Protein changes after P3H1 knockdown in human MIA PaCa-2 pancreatic cancer cells

MIA PaCa-2 is a KRAS-mutant human pancreatic ductal adenocarcinoma cell line. Prolyl 3-hydroxylase 1 (P3H1) is an endoplasmic reticulum collagen-modifying enzyme that acts with CRTAP and cyclophilin B. Here P3H1 was silenced with two independent siRNAs and compared with cells given a non-targeting control siRNA, using label-free proteomics of whole-cell lysates.

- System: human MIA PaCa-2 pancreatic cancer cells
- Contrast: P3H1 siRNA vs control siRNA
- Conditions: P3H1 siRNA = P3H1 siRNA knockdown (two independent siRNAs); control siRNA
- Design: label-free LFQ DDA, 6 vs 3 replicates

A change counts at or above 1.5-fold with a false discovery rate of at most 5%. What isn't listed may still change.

Of 3079 proteins compared, 3 were higher and 7 lower in “P3H1 siRNA” than in “control siRNA”.

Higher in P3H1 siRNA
- Syntaxin-12 (STX12)  3.7-fold
- Nucleolar and coiled-body phosphoprotein 1 (NOLC1)  3-fold
- Myosin-9 (MYH9)  1.8-fold

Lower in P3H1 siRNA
- Fermitin family homolog 2 (FERMT2)  4.8-fold
- Histone H1.2 (H1-2)  4.1-fold
- Major prion protein (PRNP)  2.6-fold
- Histone H3.2 (H3C15)  2.4-fold
- Histone H4 (H4C1)  2.3-fold
- Histone H1.5 (H1-5)  2.2-fold

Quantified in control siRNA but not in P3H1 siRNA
- Prolyl 3-hydroxylase 1 (P3H1)  3/3 replicates

P3H1 was not detected after knockdown. Several histones (H1.2, H1.5, H3.2 and H4) and kindlin-2 (FERMT2) are lower, and syntaxin-12 and NOLC1 are higher. The histone decrease could reflect slower proliferation, but it could also come from uneven recovery of chromatin.